## Equus caballus K9K202 (Cell division control protein 42 homolog)

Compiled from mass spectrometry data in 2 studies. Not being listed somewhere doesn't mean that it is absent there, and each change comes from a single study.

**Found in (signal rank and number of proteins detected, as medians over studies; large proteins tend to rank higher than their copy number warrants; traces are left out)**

superficial digital flexor tendon; #560 of 4600 (1 study)
articular cartilage; #500 of 3000 (1 study)
common digital extensor tendon; #580 of 3800 (1 study)
deep digital flexor tendon; #620 of 3900 (1 study)